# At2g25560 – DNAJ heat shock N-terminal domain-containing protein in Arabidopsis thaliana

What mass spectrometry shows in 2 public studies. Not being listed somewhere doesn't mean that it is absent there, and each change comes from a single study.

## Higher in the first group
- leaves of 28-day-old Arabidopsis thaliana plants | pNHP2 line vs wild type | 1.5x (n=3)

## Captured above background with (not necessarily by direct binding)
- GFP-trap pull-downs from nuclei of Arabidopsis thaliana shoot tissue | CHR4 pull-down vs YFP alone | 34x (n=3)
- GFP-trap pull-downs from nuclei of Arabidopsis thaliana shoot tissue | AP1 pull-down vs YFP alone | quantified only in AP1 bait (n=3)